## Proteins co-purifying with GFP-tagged ZCCHC4 from human HEK293 cells (rows 1–169 of 338)

ZCCHC4 is a zinc-finger methyltransferase that places N6-methyladenosine on 28S ribosomal RNA, the RNA of the large ribosomal subunit. Here ZCCHC4 fused to GFP was expressed ectopically in human HEK293 cells and pulled down with an anti-GFP reagent. The co-purifying proteins were compared by label-free quantification with pull-downs from cells expressing GFP alone, so enriched proteins are candidate ZCCHC4 partners.

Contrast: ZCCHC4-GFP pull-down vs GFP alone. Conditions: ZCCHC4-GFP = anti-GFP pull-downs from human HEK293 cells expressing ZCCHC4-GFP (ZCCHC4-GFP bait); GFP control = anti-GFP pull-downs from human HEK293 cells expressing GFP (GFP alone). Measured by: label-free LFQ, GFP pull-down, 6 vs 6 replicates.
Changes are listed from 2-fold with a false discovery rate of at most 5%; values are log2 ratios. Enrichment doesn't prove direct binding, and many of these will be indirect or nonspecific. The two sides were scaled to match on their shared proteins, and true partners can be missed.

Of 1379 proteins tested, 338 were enriched.

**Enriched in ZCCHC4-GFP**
Gene	Name	Log2 ratio	q
YTHDC2	3'-5' RNA helicase YTHDC2	+6.6	5e-10
RRBP1	Ribosome-binding protein 1	+6.2	3e-10
LYAR	Cell growth-regulating nucleolar protein	+5.8	7e-09
GRSF1	G-rich sequence factor 1	+5.5	5e-06
RBM28	RNA-binding protein 28	+5.0	2e-07
RPL36	Large ribosomal subunit protein eL36	+4.9	1e-08
MOV10	Helicase MOV-10	+4.9	1e-06
CHLSN	Protein cholesin	+4.9	3e-08
ZC3HAV1	Zinc finger CCCH-type antiviral protein 1	+4.4	2e-06
UBR4	E3 ubiquitin-protein ligase UBR4	+4.4	1e-08
STAU1	Double-stranded RNA-binding protein Staufen homolog 1	+4.3	6e-06
DDX24	ATP-dependent RNA helicase DDX24	+4.3	1e-06
AP3B1	AP-3 complex subunit beta-1	+4.1	2e-08
TSR1	Pre-rRNA-processing protein TSR1 homolog	+4.1	5e-08
RPL32	Large ribosomal subunit protein eL32	+4.1	7e-10
RPL28	Large ribosomal subunit protein eL28	+3.9	3e-06
H1-10	Histone H1.10	+3.9	1e-07
BRIX1	Ribosome biogenesis protein BRX1 homolog	+3.9	0.0002
RPL21	Large ribosomal subunit protein eL21	+3.8	2e-10
AP3D1	AP-3 complex subunit delta-1	+3.7	5e-07
RPL5	Large ribosomal subunit protein uL18	+3.6	2e-10
RPL7A	Large ribosomal subunit protein eL8	+3.6	3e-10
RPL29	Large ribosomal subunit protein eL29	+3.5	4e-09
RPL7	Large ribosomal subunit protein uL30	+3.4	2e-10
RPL6	Large ribosomal subunit protein eL6	+3.4	2e-10
RPL15	Large ribosomal subunit protein eL15	+3.4	5e-10
RPL10A	Large ribosomal subunit protein uL1	+3.4	2e-10
PHF6	PHD finger protein 6	+3.4	2e-08
RBM34	RNA-binding protein 34	+3.4	5e-08
LIN28B	Protein lin-28 homolog B	+3.3	1e-06
RPS15	Small ribosomal subunit protein uS19	+3.3	3e-09
RPL35A	Large ribosomal subunit protein eL33	+3.3	1e-08
RPL23A	Large ribosomal subunit protein uL23	+3.3	3e-10
RPL30	Large ribosomal subunit protein eL30	+3.2	3e-10
EBNA1BP2	Probable rRNA-processing protein EBP2	+3.2	3e-08
RPL8	Large ribosomal subunit protein uL2	+3.2	5e-10
RPL18	Large ribosomal subunit protein eL18	+3.2	3e-10
RPLP0/RPLP0P6	Large ribosomal subunit protein uL10	+3.2	5e-10
RPL18A	Large ribosomal subunit protein eL20	+3.2	5e-07
RPL3	Large ribosomal subunit protein uL3	+3.1	4e-10
RPL12	Large ribosomal subunit protein uL11	+3.1	5e-10
RRP15	RRP15-like protein	+3.1	2e-07
RPL13A	Large ribosomal subunit protein uL13	+3.0	9e-10
RPL14	Large ribosomal subunit protein eL14	+3.0	7e-10
ZFR	Zinc finger RNA-binding protein	+3.0	9e-06
NAT10	RNA cytidine acetyltransferase	+3.0	9e-05
MTDH	Protein LYRIC	+3.0	1e-08
RPL4	Large ribosomal subunit protein uL4	+3.0	5e-10
FXR2	RNA-binding protein FXR2	+3.0	7e-08
RRP1B	Ribosomal RNA processing protein 1 homolog B	+3.0	3e-10
RPL27	Large ribosomal subunit protein eL27	+2.9	2e-09
IGF2BP3	Insulin-like growth factor 2 mRNA-binding protein 3	+2.9	2e-09
TOP1	DNA topoisomerase 1	+2.9	0.0005
SRPK1	SRSF protein kinase 1	+2.9	2e-09
DDX18	ATP-dependent RNA helicase DDX18	+2.9	2e-05
RBM4	RNA-binding protein 4	+2.9	4e-10
RPL11	Large ribosomal subunit protein uL5	+2.9	3e-09
ALYREF	THO complex subunit 4	+2.9	7e-10
NCL	Nucleolin	+2.9	8e-10
NPM1	Nucleophosmin	+2.9	3e-07
NIP7	60S ribosome subunit biogenesis protein NIP7 homolog	+2.8	0.0003
RPS24	Small ribosomal subunit protein eS24	+2.8	6e-07
MEPCE	7SK snRNA methylphosphate capping enzyme	+2.8	8e-05
RPL26	Large ribosomal subunit protein uL24	+2.8	1e-09
DRG1	Developmentally-regulated GTP-binding protein 1	+2.7	2e-07
NOP2	28S rRNA (cytosine(4447)-C(5))-methyltransferase	+2.7	4e-05
GNL2	Nucleolar GTP-binding protein 2	+2.7	3e-05
IGF2BP1	Insulin-like growth factor 2 mRNA-binding protein 1	+2.7	2e-08
RPS12	Small ribosomal subunit protein eS12	+2.7	3e-09
C1QBP	Complement component 1 Q subcomponent-binding protein, mitochondrial	+2.6	3e-10
NOC3L	Nucleolar complex protein 3 homolog	+2.6	3e-07
SEC63	Translocation protein SEC63 homolog	+2.6	0.0001
CDC5L	Cell division cycle 5-like protein	+2.6	1e-08
TMA16	Translation machinery-associated protein 16	+2.6	2e-06
LARP7	La-related protein 7	+2.6	2e-07
PYM1	Partner of Y14 and mago	+2.6	3e-05
PPAN	Suppressor of SWI4 1 homolog	+2.5	0.0005
RPF2	Ribosome production factor 2 homolog	+2.5	0.0003
IGF2BP2	Insulin-like growth factor 2 mRNA-binding protein 2	+2.4	2e-05
UTP18	U3 small nucleolar RNA-associated protein 18 homolog	+2.4	3e-05
MRTO4	mRNA turnover protein 4 homolog	+2.4	2e-05
RRS1	Ribosome biogenesis regulatory protein homolog	+2.4	3e-05
RFC1	Replication factor C subunit 1	+2.4	7e-06
DDX54	ATP-dependent RNA helicase DDX54	+2.3	2e-06

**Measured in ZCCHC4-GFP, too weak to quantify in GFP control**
Gene	Protein name	Replicates detected
ZCCHC4	rRNA N(6)-adenosine-methyltransferase ZCCHC4	6/6
AHCYL1	S-adenosylhomocysteine hydrolase-like protein 1	6/6
TRMT6	tRNA (adenine(58)-N(1))-methyltransferase non-catalytic subunit TRM6	6/6
PWP1	Periodic tryptophan protein 1 homolog	6/6
GPATCH4	G patch domain-containing protein 4	6/6
CIRBP	Cold-inducible RNA-binding protein	6/6
ASCC2	Activating signal cointegrator 1 complex subunit 2	6/6
AHCYL2	Adenosylhomocysteinase 3	6/6
UBE2O	(E3-independent) E2 ubiquitin-conjugating enzyme	6/6
KNOP1	Lysine-rich nucleolar protein 1	6/6
SRPK2	SRSF protein kinase 2	6/6
ZNF711	Zinc finger protein 711	5/6
ASCC1	Activating signal cointegrator 1 complex subunit 1	6/6
PAK1IP1	p21-activated protein kinase-interacting protein 1	6/6
DHX57	Putative ATP-dependent RNA helicase DHX57	6/6
CCDC137	Coiled-coil domain-containing protein 137	6/6
RPL37A	Large ribosomal subunit protein eL43	6/6
MAZ	Myc-associated zinc finger protein	6/6
PURB	Transcriptional regulator protein Pur-beta	6/6
CAND2	Cullin-associated NEDD8-dissociated protein 2	6/6
SPATS2L	SPATS2-like protein	6/6
G3BP2	Ras GTPase-activating protein-binding protein 2	6/6
LTV1	Protein LTV1 homolog	6/6
TBL2	Transducin beta-like protein 2	6/6
TRIP4	Activating signal cointegrator 1	6/6
FMR1	Fragile X messenger ribonucleoprotein 1	6/6
EXOSC3	Exosome complex component RRP40	6/6
STRBP	Spermatid perinuclear RNA-binding protein	6/6
NUP42	Nucleoporin NUP42	6/6
CSNK1A1/CSNK1A1L	Casein kinase I isoform alpha	5/6
PBRM1	Protein polybromo-1	6/6
CHCHD2/CHCHD2P9	Coiled-coil-helix-coiled-coil-helix domain-containing protein 2	6/6
ZNF622	Cytoplasmic 60S subunit biogenesis factor ZNF622	6/6
TNPO3	Transportin-3	6/6
RBM10	RNA-binding protein 10	6/6
RSL24D1	Probable ribosome biogenesis protein RLP24	6/6
AFG2A	ATPase family gene 2 protein homolog A	6/6
POP1	Ribonucleases P/MRP protein subunit POP1	5/6
ZC3H18	Zinc finger CCCH domain-containing protein 18	5/6
NEMF	Ribosome quality control complex subunit NEMF	5/6
DHX29	ATP-dependent RNA helicase DHX29	6/6
SPATS2	Spermatogenesis-associated serine-rich protein 2	6/6
SLC3A2	Amino acid transporter heavy chain SLC3A2	5/6
POLR1G	DNA-directed RNA polymerase I subunit RPA34	6/6
CHD1	Chromodomain-helicase-DNA-binding protein 1	6/6
STAU2	Double-stranded RNA-binding protein Staufen homolog 2	6/6
EXOSC5	Exosome complex component RRP46	5/6
SENP3	Sentrin-specific protease 3	6/6
NSD2	Histone-lysine N-methyltransferase NSD2	6/6
DHX37	Probable ATP-dependent RNA helicase DHX37	6/6
ZNF420	Zinc finger protein 420	5/6
GNL1	Guanine nucleotide-binding protein-like 1	6/6
AFG2B	ATPase family gene 2 protein homolog B	6/6
ZNF768	Zinc finger protein 768	6/6
UNC45A	Protein unc-45 homolog A	6/6
RSBN1L	Lysine-specific demethylase RSBN1L	6/6
LSM14B	Protein LSM14 homolog B	6/6
DDX10	Probable ATP-dependent RNA helicase DDX10	6/6
PTCD3	Small ribosomal subunit protein mS39	5/6
SMARCAD1	SWI/SNF-related matrix-associated actin-dependent regulator of chromatin subfamily A containing DEAD/H box 1	6/6
MSI1	RNA-binding protein Musashi homolog 1	6/6
FRG1	Protein FRG1	6/6
CDC45	Cell division control protein 45 homolog	5/6
TRMT112	Multifunctional methyltransferase subunit TRM112-like protein	6/6
RBM4B	RNA-binding protein 4B	5/6
RPP40	Ribonuclease P protein subunit p40	6/6
POLR3A	DNA-directed RNA polymerase III subunit RPC1	6/6
DDX55	ATP-dependent RNA helicase DDX55	5/6
CHD8	Chromodomain-helicase-DNA-binding protein 8	6/6
GTF3C2	General transcription factor 3C polypeptide 2	6/6
PPP6R3	Serine/threonine-protein phosphatase 6 regulatory subunit 3	6/6
DVL2	Segment polarity protein dishevelled homolog DVL-2	6/6
FAM120A	Constitutive coactivator of PPAR-gamma-like protein 1	6/6
DNAJC21	DnaJ homolog subfamily C member 21	5/6
VPS51	Vacuolar protein sorting-associated protein 51 homolog	6/6
LTN1	E3 ubiquitin-protein ligase listerin	6/6
MRPS35	Small ribosomal subunit protein mS35	6/6
CDK11B/CDK11A	Cyclin-dependent kinase 11B	6/6
ATP6V1H	V-type proton ATPase subunit H	5/6
ZSWIM8	Zinc finger SWIM domain-containing protein 8	5/6
DHX33	ATP-dependent RNA helicase DHX33	5/6
DHCR7	7-dehydrocholesterol reductase	5/6
TARBP2	RISC-loading complex subunit TARBP2	5/6
GTF3C5	General transcription factor 3C polypeptide 5	6/6
CDK12	Cyclin-dependent kinase 12	5/6

Many large-subunit ribosomal proteins (RPL5, RPL7, RPL7A, RPL15, RPL36 and others) are enriched with the bait. So are nucleolar ribosome-biogenesis factors such as BRIX1, MRTO4, DDX18, DDX24, RBM28 and LYAR, which fits an enzyme that modifies 28S rRNA. Because the bait was overexpressed and many of these partners bind RNA, some may be bridged by RNA rather than contacting ZCCHC4 directly.